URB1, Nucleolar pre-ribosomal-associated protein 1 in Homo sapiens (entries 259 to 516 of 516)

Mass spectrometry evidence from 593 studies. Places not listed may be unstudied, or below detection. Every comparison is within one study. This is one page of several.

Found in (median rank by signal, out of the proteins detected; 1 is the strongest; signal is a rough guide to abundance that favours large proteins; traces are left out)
• PC-3 cells — #3500 of 7500 (5 studies, 1600 to 3800)
• MFM223 and MDA-MB-231 cells — #3300 of 6900 (1 study)
• Ewing sarcoma cells — #3400 of 7300 (1 study)
• SK-MEL-2 cells — #3300 of 6600 (1 study)
• granulosa cells — #2900 of 5200 (2 studies, 1800 to 3900)
• head and neck squamous cell carcinoma tumor — #3900 of 9200 (1 study)
• HepAD38 cells — #2700 of 4400 (1 study)
• VCaP cells — #3400 of 7100 (1 study)
• CD8+ CAR-T cells — #3200 of 6400 (1 study)
• C-28/I2 cells — #2500 of 3800 (1 study)
• Expi293F cells — #2400 of 3400 (1 study)
• RPMI-8226 cells — #3200 of 6200 (2 studies, 3000 to 3300)
• A549-ACE2 cells (Homo sapiens with Severe acute respiratory syndrome-related coronavirus) — #3100 of 5700 (1 study)
• Calu-3 cells — #3500 of 7400 (2 studies, 2200 to 4800)
• cardiac endothelial cells — #3700 of 8400 (1 study)
• SW1990 cells — #3400 of 7000 (1 study)
• valve interstitial cells — #3600 of 7600 (1 study)
• 22Rv1 cells — #3200 of 6000 (5 studies, 2100 to 4500)
• pancreatic islets — #2800 of 4700 (1 study)
• fibroblasts — #3600 of 7500 (2 studies, 2900 to 4200)
• A1847 cells — #2700 of 4400 (1 study)
• MV4-11 cells — #3500 of 7000 (4 studies, 1900 to 4600)
• HFFF-TERT fibroblasts (Homo sapiens with Human betaherpesvirus 5) — #3700 of 7800 (1 study)
• hepatic stellate cells — #3300 of 6400 (1 study)
• glioblastoma cells — #3900 of 8700 (2 studies, 3000 to 4800)
• CD34+ bone marrow cells — #2700 of 4100 (1 study)
• MEG-01 cells — #3600 of 7300 (2 studies, 2700 to 4400)
• U1 cells (Homo sapiens with Human immunodeficiency virus 1) — #3400 of 6400 (1 study)
• A549-ACE2 cells — #3200 of 5700 (3 studies, 1800 to 3300)
• Caco-2 cells (Homo sapiens with Severe acute respiratory syndrome coronavirus 2) — #3100 of 5200 (3 studies, 2700 to 3400)
• liver endothelial cells — #3900 of 8400 (1 study)
• SK-N-BE(2)-C cells — #2900 of 4700 (1 study)
• Huh1 cells — #3300 of 5900 (2 studies, 1200 to 5300)
• lymphoma cell lines — #4100 of 9100 (1 study)
• blood outgrowth endothelial cells — #3900 of 8300 (1 study)
• glioma stem cells — #4000 of 8500 (2 studies, 3000 to 4900)
• HPNE cells — #3000 of 4900 (1 study)
• peripheral blood leukocytes — #2800 of 4100 (1 study)
• LPS141 cells — #3600 of 6600 (1 study)
• germinal vesicle oocytes — #3400 of 6000 (1 study)
• stem cell-derived cerebral organoids — #3300 of 5600 (1 study)
• mobilized peripheral blood CD34+ cells — #4100 of 8300 (1 study)
• Merkel cell carcinoma xenograft tumor (Homo sapiens with Mus musculus) — #4600 of 11000 (1 study)
• iPSC-derived neurons — #4100 of 8100 (2 studies, 2500 to 5700)
• cardiac organoids — #3700 of 6600 (1 study)
• KCNR cells — #4200 of 8700 (1 study)
• IMR-90 cells — #4000 of 7500 (1 study)
• embryoid bodies — #3900 of 7200 (1 study)
• iPSC-derived midbrain progenitor cells — #3700 of 6700 (1 study)
• HEL cells — #3400 of 5500 (1 study)
• patient-derived tumoroids — #3800 of 6600 (1 study)
• MelJuSo cells — #3300 of 5000 (2 studies, 2200 to 4500)
• CD34+ hematopoietic stem/progenitor cells — #3900 of 7000 (1 study)
• 2-cell embryo — #3600 of 6100 (1 study)
• leukemic stem/progenitor cells — #4200 of 7800 (1 study)
• U251 cells — #3900 of 6600 (2 studies, 3600 to 4100)
• AMO-1 cells — #3400 of 5300 (1 study)
• THP-1 cells (Homo sapiens with Semliki Forest virus) — #3300 of 4900 (1 study)
• Mast97 cells — #4500 of 8700 (1 study)
• liver metastasis — #4000 of 7000 (1 study)
• OECM-1 cells — #3900 of 6700 (1 study)
• foreskin fibroblasts — #4100 of 7200 (1 study)
• pancreas — #3800 of 6200 (1 study)
• enteroids — #3900 of 6300 (1 study)
• MAST109 cells — #4500 of 8700 (1 study)
• fibroblasts (Homo sapiens with Human betaherpesvirus 5) — #4000 of 6900 (1 study)
• QBI-293 cells — #4100 of 7000 (1 study)
• IGROV1 cells — #3500 of 5200 (1 study)
• neural progenitor cells — #4300 of 7500 (2 studies, 3900 to 4600)
• cerebral organoids — #4300 of 7500 (3 studies, 2400 to 4600)
• astrocytes — #3700 of 5600 (1 study)
• astrocytes (Homo sapiens with Severe acute respiratory syndrome coronavirus 2) — #3700 of 5600 (1 study)
• fibroblasts (Homo sapiens with Murine respirovirus) — #4300 of 7300 (1 study)
• astrocytes (Homo sapiens with Human immunodeficiency virus 1 with Severe acute respiratory syndrome coronavirus 2) — #3700 of 5600 (1 study)
• naive T cells — #3700 of 5400 (1 study)
• PANC-1 cells — #4500 of 7800 (3 studies, 2600 to 5000)
• pericytes — #4100 of 6500 (1 study)
• mesenchymal stem cells — #4200 of 6900 (2 studies, 3600 to 4900)
• NCI-H292 cells — #4000 of 6000 (1 study)
• VL-17A cells — #4000 of 6100 (1 study)
• SKOV3-IP1 cells — #4100 of 6300 (1 study)
• DKFZ-BT40 cells — #3900 of 5600 (1 study)
• A549-hACE2 cells (Homo sapiens with Severe acute respiratory syndrome coronavirus 2) — #4300 of 6700 (1 study)
• HFF-1 cells — #4400 of 7200 (2 studies, 3500 to 5300)
• DAOY cells — #4400 of 7000 (1 study)
• pericytes (Homo sapiens with Human immunodeficiency virus 1 with Severe acute respiratory syndrome coronavirus 2) — #4300 of 6500 (1 study)
• iPSC-derived macrophages — #5100 of 9100 (1 study)
• A549-hACE2 cells — #4400 of 6700 (1 study)
• differentiated neural progenitor cells — #4100 of 5900 (1 study)
• TT cells — #4800 of 8100 (1 study)
• pericytes (Homo sapiens with Severe acute respiratory syndrome coronavirus 2) — #4300 of 6500 (1 study)
• induced neurons — #4700 of 7600 (3 studies, 3100 to 4800)
• iPSC-derived retinal pigment epithelium — #4700 of 7600 (1 study)
• LNCaP AI cells — #4500 of 6700 (1 study)
• prostate cancer organoids — #4600 of 7100 (1 study)
• iPSC-derived microglia — #4400 of 6500 (1 study)
• fibroblasts (Homo sapiens with human cytomegalovirus) — #4500 of 6600 (1 study)
• iPSC-derived astrocytes (Homo sapiens with JC polyomavirus) — #4900 of 7600 (1 study)
• medulloblastoma — #5000 of 7700 (2 studies, 4700 to 5200)
• medulloblastoma tumor — #5300 of 8300 (1 study)
• ovarian tumor — #5000 of 7300 (1 study)
• lung — #6100 of 9800 (2 studies, 5300 to 6900)

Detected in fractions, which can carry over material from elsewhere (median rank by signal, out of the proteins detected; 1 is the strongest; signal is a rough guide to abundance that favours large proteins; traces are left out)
• RPE1 cells, chromatin — #100 of 4600 (1 study)
• amniotic fluid, depleted of abundant proteins (Homo sapiens with Human cytomegalovirus) — #120 of 960 (1 study)
• blood serum, depleted of abundant proteins — #120 of 840 (2 studies, 100 to 140)
• H1299 cells, nuclear inclusions — #350 of 3300 (1 study)
• Huh7 cells, nucleus — #410 of 4200 (1 study)
• KBM-7 cells, chromatin — #390 of 3200 (1 study)
• metastatic melanoma tissue, extracellular vesicles — #550 of 6000 (1 study)
• HEK293 cells, Sarkosyl-soluble fraction — #420 of 3300 (1 study)
• HEK293T cells, FUS droplets — #380 of 2400 (1 study)
• SHEP21N cells, membranes — #480 of 3200 (1 study)
• HAP1 cells, nucleus — #460 of 2400 (1 study)
• HCT116 cells, nucleus — #500 of 2700 (3 studies, 480 to 730)
• HEK293 cells, chromatin — #650 of 4500 (1 study)
• naive pluripotent stem cells, chromatin — #760 of 5600 (1 study)
• ARH-77 cells, cell surface — #620 of 2500 (1 study)
• U2OS cells, chromatin — #820 of 4400 (2 studies, 600 to 1000)
• AMO-1 cells, cell surface — #700 of 2600 (1 study)
• pancreatic cancer cell lines, nucleus — #760 of 2800 (1 study)
• RPMI 8226 cells, cell surface — #860 of 3400 (1 study)
• HEK293T cells, REEP5-positive ER membrane vesicles — #940 of 3700 (1 study)
• foreskin fibroblasts, nucleus — #1300 of 4500 (1 study)
• iPSC-derived cardiac fibroblast matrix, decellularized extracellular matrix — #1500 of 5700 (1 study)
• HEK293T cells, microsomes — #1700 of 6400 (1 study)

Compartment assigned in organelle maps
• nucleus — NCI-H1568 cells, NCI-H1975 cells, NCI-H2009 cells, NCI-H727 cells, Flp-In 293 cells, U2OS cells, SGBS adipocytes, SGBS preadipocytes, iNeurons
• nucleus, including nucleolus — HCC827 cells, MCF7 cells, NCI-H322 cells, U251 cells

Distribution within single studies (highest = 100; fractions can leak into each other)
• RKO cells 100, HT-29 cells 53, induced pluripotent stem cells 53
• KOPN-8 cells cell surface 100, RS4;11 cells cell surface 66, REH cells cell surface 61, BEL-1 cells cell surface 41, down to BV-173 cells cell surface 25
• HL-60 cells 100, Kasumi-1 cells 58, PLB-985 cells 53, ML-2 cells 52, down to PL-21 cells 22
• KYSE-270 cells 100, SU.86.86 cells 53, COR-L24 cells 12, TT cells 5
• HCT116 cells 100, HEK293T cells 93, U2OS cells 68, RPE1 cells 51
• Jurkat cells 100, SK-MEL-147 cells 81, SK-MEL-2 cells 80, BLM cells 74, down to K562 cells 47
• MIA PaCa-2 cells 100, Panc 10.05 cells 58, PANC-1 cells 37, HPAC cells 35, down to SW1990 cells 23
• fractions of neural stem cells: nucleus 100, whole 46, cytosol 41
• fractions of HEK293T cells: REEP5-positive ER membrane vesicles 100, microsomes 54, whole 34

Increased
• EBV infection (2 days) vs uninfected — primary B cells isolated from human peripheral blood and cultured — 1.8× (n=3)
• EBV infection (4 days) vs uninfected — primary B cells isolated from human peripheral blood and cultured — 1.9× (n=3)
• EBV infection (7 days) vs uninfected — primary B cells isolated from human peripheral blood and cultured — 1.6× (n=3)
• EBV infection (14 days) vs uninfected — primary B cells isolated from human peripheral blood and cultured — 1.3× (n=3)
• c9+FTLD-TDP vs healthy control — brain tissue from human donors — 2× (n=10)
• alpha variant SARS-CoV-2 (7 days) vs not infected — human Calu-3 lung adenocarcinoma cells — 1.4× (n=3)
• schizophrenia patient-derived vs healthy control-derived — cerebral organoids (35-40 days in vitro) differentiated from human induced pluripotent stem cells — 1.5× (n=8)
• 96 h after BCR stimulation vs before stimulation — primary chronic lymphocytic leukemia B cells from peripheral blood of patients, cultured ex vivo — 4.7× (n=6)
• colon tumour vs non-tumour mucosa — extracellular vesicles isolated from the interstitium of human colon tissue — 4.8× (n=10)
• STIL vs FOXJ1-negative epithelium — laser-microdissected epithelial cells from human fallopian tube lesions and high-grade serous carcinoma — 1.5× (n=8)
• invasive carcinoma vs FOXJ1-negative epithelium — laser-microdissected epithelial cells from human fallopian tube lesions and high-grade serous carcinoma — 1.9× (n=6)
• heat shock vs control — crude chromatin fraction of human HEK293 cells — 1.7× (n=3)
• heat shock followed by recovery vs control — crude chromatin fraction of human HEK293 cells — 1.6× (n=3)
• cPDS vs untreated — human HEK293T cells — 1.6× (n=5)
• iPSC 201B7 vs parental dermal fibroblasts — human induced pluripotent stem cells 201B7 vs human dermal fibroblasts HDF1388 in culture — 4.2× (n=3)
• imatinib-resistant ImR vs parental K562, both drug-free — human K562 chronic myeloid leukemia cells and their imatinib-resistant derivative ImR — 1.3× (n=4)
• stimulation (anti-CD3/CD28, IL-12, IL-18, 18 h) vs IL-2 only — IL-2 expanded human MAIT cells isolated from blood and cultured — 1.5× (n=4)
• cisplatin-resistant vs cisplatin-sensitive — human MDA-MB-231 triple-negative breast cancer cells — 1.6× (n=3)
• PRLX-93936 (500 nM, 10 h) vs DMSO — human PANC-1 pancreatic cancer cells — 1.9× (n=3)
• CPSF6 knockdown vs non-silencing control, both at 32 °C — human U-2 OS osteosarcoma cells — 1.6× (n=4)
• CPSF6 knockdown vs non-silencing control, both at 39 °C — human U-2 OS osteosarcoma cells — 1.7× (n=4)

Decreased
• 22Rv1 prostate cancer cells vs benign RWPE-1 cells, both in MEM — human 22Rv1 prostate cancer cells vs human RWPE-1 benign prostate epithelial cells — 2.1× (n=3)
• IFNα (500 U/ml, 16 h) vs no IFNα, in V5-EGFP expressing cells — human A549 cells expressing doxycycline-induced V5-tagged proteins — 2.9× (n=3)
• TWS119 (7 µmol/L) vs DMSO — chronically stimulated human primary CD8+ T cells expanded in culture — 3.5× (n=3)
• cortical organoids (IDMA medium) vs undifferentiated iPSCs — 10-week cortical organoids differentiated from human induced pluripotent stem cells vs human induced pluripotent stem cells (UCLiOO017-A-1 line) — 14× (n=3)
• 17-AAG vs DMSO, in wild-type cells — human cultured cell line — 2.7× (n=3)
• polychromatophilic stage vs late basophilic stage — FACS-sorted erythroid cells from in vitro differentiation of human CD34+ hematopoietic stem and progenitor cells — 1.6× (n=4)
• orthochromatic stage vs polychromatophilic stage — FACS-sorted erythroid cells from in vitro differentiation of human CD34+ hematopoietic stem and progenitor cells — 2.2× (n=4)
• doxycycline-induced EWSR1-FLI1 knockdown vs untreated — human EW-1 Ewing sarcoma cells with doxycycline-inducible EWSR1-FLI1 shRNA — 1.6× (n=3)
• doxycycline-induced EWSR1-FLI1 knockdown vs untreated — human EW-7 Ewing sarcoma cells with doxycycline-inducible EWSR1-FLI1 shRNA — 1.5× (n=3)
• 5 µM FRB44 vs untreated — patient-derived GNS166 glioma stem cells cultured as adherent neural stem cell cultures — 1.5× (n=4)
• gefitinib-resistant HCC827/GR vs parental HCC827 — human HCC827 lung adenocarcinoma cells — 1.7× (n=3)
• CSC-enriched spheroids in serum-free 3D culture vs adherent parental cells in serum-containing medium — human HCT116 colorectal cancer cells — 1.9× (n=3)
• chronic heat stress 39 °C for 4 days vs 37 °C, wild type — human HEK293T cells — 1.7× (n=3)
• chronic heat stress 39 °C for 4 days vs 37 °C, Hsp90α knockout — human HEK293T cells — 2.8× (n=3)
• chronic heat stress 39 °C for 1 day vs 37 °C, Hsp90β knockout — human HEK293T cells — 1.5× (n=3)
• chronic heat stress 39 °C for 4 days vs 37 °C, Hsp90β knockout — human HEK293T cells — 2.9× (n=3)
• 14 days on 3D PDMS scaffolds vs day 0 — CD34-positive hematopoietic stem cells from mobilized peripheral blood of healthy donors, expanded in vitro — 2.6× (n=4)
• sodium butyrate (0.5 mM, 5 days) vs undifferentiated — human HL-60 clone 15 cells — 2.4× (n=4)
• sodium butyrate plus IL-5 (5 days) vs undifferentiated — human HL-60 clone 15 cells — 2.1× (n=4)
• miR-940 overexpression vs control pre-miR transfection — human HT-1080 fibrosarcoma cells — 3.3× (n=4)
• 25 µM mitragynine (24 h) vs DMSO vehicle — human HT-29 colorectal adenocarcinoma cells — 1.7× (n=5)
• 50 µM mitragynine (24 h) vs DMSO vehicle — human HT-29 colorectal adenocarcinoma cells — 1.7× (n=5)
• DMAG-17 (3 days) vs untreated — proliferative early-passage human IMR90 lung fibroblasts — 1.6× (n=3)
• induced hepatocytes vs iPSCs, both control — induced hepatocytes differentiated from human iPSCs in culture vs human induced pluripotent stem cells — 4.2× (n=5)
• Ngn2-induced neurons (18 days) vs hiPSCs — human hiPSC-derived Ngn2-induced neurons vs human hiPSCs — 2.4× (n=2)
• day 1 vs day 0 of neuronal differentiation — H9 human embryonic stem cells differentiating into induced neurons by NGN2 induction — 1.4× (n=2)
• day 2 vs day 0 of neuronal differentiation — H9 human embryonic stem cells differentiating into induced neurons by NGN2 induction — 1.8× (n=2)
• day 4 vs day 0 of neuronal differentiation — H9 human embryonic stem cells differentiating into induced neurons by NGN2 induction — 1.8× (n=2)
• day 6 vs day 0 of neuronal differentiation — H9 human embryonic stem cells differentiating into induced neurons by NGN2 induction — 2× (n=2); this study has 3 more such comparisons
• day 7 of neuronal induction vs undifferentiated iPSCs — human iPSC-derived cells carrying doxycycline-inducible NGN2, cultured feeder-free — 2.6× (n=3)
• day 14 of neuronal induction vs undifferentiated iPSCs — human iPSC-derived cells carrying doxycycline-inducible NGN2, cultured feeder-free — 2.3× (n=3)
• day 17 of differentiation vs day 0 — human induced pluripotent stem cells differentiated into keratinocytes in culture — 1.9× (n=5)
• day 7 of neuronal differentiation vs undifferentiated iPSCs — human KOLF2.1J iPSCs differentiated into neurons in culture — 1.9× (n=5)
• day 10 of neuronal differentiation vs undifferentiated iPSCs — human KOLF2.1J iPSCs differentiated into neurons in culture — 3.3× (n=5)
• day 14 of neuronal differentiation vs undifferentiated iPSCs — human KOLF2.1J iPSCs differentiated into neurons in culture — 4× (n=5)
• day 21 of neuronal differentiation vs undifferentiated iPSCs — human KOLF2.1J iPSCs differentiated into neurons in culture — 3.5× (n=5)
• day 28 of neuronal differentiation vs undifferentiated iPSCs — human KOLF2.1J iPSCs differentiated into neurons in culture — 4.5× (n=5)
• apical-out suspension culture vs Matrigel culture, both in differentiation medium for 6 days — human jejunal enteroids derived from adult stem cells — 4.7× (n=4)
• heat shock (0 h recovery) vs mock shock — NP-40-soluble proteins of human K562 cells — 1.7× (n=3)
• heat shock (1 h recovery) vs mock shock — NP-40-soluble proteins of human K562 cells — 1.7× (n=3)
• heat shock (2 h recovery) vs mock shock — NP-40-soluble proteins of human K562 cells — 1.7× (n=3)
• heat shock (3 h recovery) vs mock shock — NP-40-soluble proteins of human K562 cells — 1.7× (n=3)
• LNCaP prostate cancer cells vs benign RWPE-1 cells, both in MEM — human LNCaP prostate cancer cells vs human RWPE-1 benign prostate epithelial cells — 1.9× (n=3)
• 10 nM R1881 vs ethanol vehicle — human LNCaP cells grown in charcoal-stripped serum medium — 1.7× (n=3)
• day 15 of differentiation vs day 0, wild type — human LUHMES cells differentiated towards neurons in culture — 3.2× (n=3)
• TGF-β1 (10 days) vs untreated — human MCF10A cells — 1.4× (n=2)
• STARD7 shRNA knockdown vs control shRNA — human MCF7 breast cancer cells — 1.9× (n=3)
• long-term estrogen-deprived (LTED) vs parental, both serum-starved and unstimulated — human MCF7 breast cancer cells — 1.6× (n=3)
• long-term estrogen deprivation vs parental regular medium — human MCF7 breast cancer cells — 1.5× (n=3)
• fixed for 24 h (0.3) vs fresh — single human MDA cells — 1.8× (n=19)
• palbociclib (7 days) vs DMSO, in serum-containing medium — human MDA-MB-231 breast cancer cells — 1.6× (n=2)
• palbociclib (7 days) vs DMSO, serum-free medium for the last 24 h — human MDA-MB-231 breast cancer cells — 1.4× (n=3)
• radioresistant vs parental (radiosensitive) — human MDA-MB-231 triple-negative breast cancer cells — 1.6× (n=3)
• doxycycline-induced EWSR1-FLI1 knockdown vs untreated — human MHH-ES-1 Ewing sarcoma cells with doxycycline-inducible EWSR1-FLI1 shRNA — 1.9× (n=3)
• PMA (96 h) vs untreated — human MO3.13 oligodendroglial cell line — 1.6× (n=3)
• RMC-7977 (168 h) vs DMSO — human PANC-1 pancreatic cancer cells — 1.8× (n=3)
• PC3 prostate cancer cells vs benign RWPE-1 cells, both in MEM — human PC3 prostate cancer cells vs human RWPE-1 benign prostate epithelial cells — 2.3× (n=3)
• STAU1 knockdown vs control — human RD embryonal rhabdomyosarcoma cells — 1.7× (n=3)
• day 3 vs day 0 of neuronal induction, 2D culture — human ReNcell neural stem cells differentiated into neurons — 1.6× (n=2)
• day 8 vs day 0 of neuronal induction, 2D culture — human ReNcell neural stem cells differentiated into neurons — 1.8× (n=2)
• day 18 vs day 0 of neuronal induction, 2D culture — human ReNcell neural stem cells differentiated into neurons — 1.6× (n=2)
• day 3 vs day 0 of neuronal induction, 3D culture — human ReNcell neural stem cells differentiated into neurons — 1.3× (n=2)
• palbociclib 6 days vs 2 days — human RPE1 cells arrested in G1 with palbociclib — 1.6× (n=3)
• palbociclib alone (enlarged) vs palbociclib plus Torin1 for 6 days — human RPE1 cells arrested in G1 with palbociclib — 1.6× (n=3)
• 3D culture vs 2D culture — human SK-HEP-1 hepatocellular carcinoma cells — 1.6× (n=4)
• 2% DMSO vs N2B27 medium without DMSO — human naive pluripotent stem cells differentiated in 2D culture toward trophectoderm — 1.6×
• aging vs control — human WI-38 fibroblast cells — 1.5×

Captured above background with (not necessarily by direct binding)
• ADAR1 p110 wild-type bait vs GFP control bait, no interferon — tagged-bait pull-downs from human Flp-In T-REx 293 cells — quantified only in p110 WT untreated (n=3)
• ADAR1 p150 wild-type bait vs GFP control bait, no interferon — tagged-bait pull-downs from human Flp-In T-REx 293 cells — quantified only in p150 WT untreated (n=2)
• ADAR1 p110 wild-type bait vs GFP control bait, interferon treated — tagged-bait pull-downs from human Flp-In T-REx 293 cells — quantified only in p110 WT IFN (n=3)
• ADAR1 p150 wild-type bait vs GFP control bait, interferon treated — tagged-bait pull-downs from human Flp-In T-REx 293 cells — quantified only in p150 WT IFN (n=3)
• wild-type eGFP-FUS co-IP vs FLAG-eGFP control co-IP — anti-GFP co-IPs from human HEK293T cells expressing eGFP-tagged proteins — 14× (n=3)
• P525L eGFP-FUS co-IP vs FLAG-eGFP control co-IP — anti-GFP co-IPs from human HEK293T cells expressing eGFP-tagged proteins — 30× (n=3)
• ZBTB11-GFP pull-down vs GFP alone — anti-GFP chromatin pull-downs from human HEK293T cells with doxycycline-induced GFP-tagged protein — quantified only in ZBTB11-GFP (n=2)
• Strep-Nsp8 (with Nsp7) pull-down vs mock-transfected control pull-down — Strep pull-downs from human HEK293T cells — quantified only in Strep-Nsp8 with Nsp7 (n=3)
• APEX2-lamin A fusion vs free APEX2 — streptavidin pull-downs of biotinylated proteins from live human HEK293T cells expressing APEX2 constructs — 2.1× (n=4)
• GFP-USP7 pull-down vs GFP alone — anti-GFP pull-downs from human K562 cells — quantified only in GFP-USP7 (n=3)
• His6-Max pull-down vs His6-GFP control pull-down — His6-tagged bait pull-downs on m-IMAC columns from human MCF-7 cell lysate — 2.9× (n=3, technical repeats)
• CDK11 pull-down vs rabbit IgG, DMSO-treated cells — pull-downs from nuclear and chromatin lysates of human THP-1 cells — quantified only in CDK11 DMSO (n=3)
• CDK11 pull-down vs rabbit IgG, OTS964-treated cells — pull-downs from nuclear and chromatin lysates of human THP-1 cells — quantified only in CDK11 OTS964 (n=3)
• NS5 BioID vs negative control — BioID proximity-labelled proteins from human T-REx HEK293 cells — 7.7× (n=4)

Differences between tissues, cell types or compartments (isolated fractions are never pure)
• cancer-associated fibroblasts vs cancer cell lines — Homo sapiens — 2.2× lower (n=3)
• nucleus vs cytosol, resting cells — Homo sapiens CD4+ T cells — 11× higher (n=3)
• nucleus vs cytoplasm in mock-infected cells — Homo sapiens cultured cells — 330× higher (n=4)
• FOXJ1-positive vs FOXJ1-negative epithelium — laser-microdissected epithelial cells from human fallopian tube lesions and high-grade serous carcinoma — 1.5× lower (n=25)
• nuclear vs cytoplasmic fraction, mock-infected — Homo sapiens foreskin fibroblasts — 7.6× higher (n=3)
• nuclear fraction vs cytoplasmic fraction — Homo sapiens HEK293F cells — quantified only in nucleus input (n=4)
• microsomes vs cell lysate — human HEK293T cells expressing cleavable epitope-tagged REEP5 — 1.5× higher (n=3)
• HUVECs vs iPSCs — Homo sapiens — 3.1× lower (n=3)
• liver sinusoidal endothelial cells vs hepatocytes — Homo sapiens — 4.7× higher (n=3)
• nucleus vs whole cell input — human neural stem cells — 2.2× higher (n=4)
• nucleus vs cytosol — human neural stem cells — 2.4× higher (n=4)
• ductal organoids vs exocrine tissue — Homo sapiens — 54× lower (n=2)
• RKO cells vs iPSCs — Homo sapiens — 1.9× higher (n=3)

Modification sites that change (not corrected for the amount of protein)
• K1799 acetylation (O60287): HDAC3 knockout with catalytically inactive HDAC3 vs wild type — human HAP1 cells — 1.6× higher (n=3)
• K1909 acetylation (O60287): HDAC3 knockout with catalytically inactive HDAC3 vs wild type — human HAP1 cells — 1.4× higher (n=3)
• K23 acetylation (O60287): MS-275 (3 µM, 24 h) vs untreated — human HAP1 cells — 1.8× higher (n=3)
• K23 acetylation (O60287): HDAC3 knockout with catalytically inactive HDAC3 vs wild type — human HAP1 cells — 1.5× higher (n=3)
• S1097 phosphorylation (O60287): additional 10% serum (10 min) vs untreated — human SU-DHL-4 cells — 7.9× higher (n=4)
• S9 phosphorylation (O60287): USP7 inhibitor (2 h) vs untreated — human retinal pigment epithelial cells — 1.6× higher (n=3)
• S9 phosphorylation (O60287): USP7 inhibitor (4 h) vs untreated — human retinal pigment epithelial cells — 1.9× higher (n=2)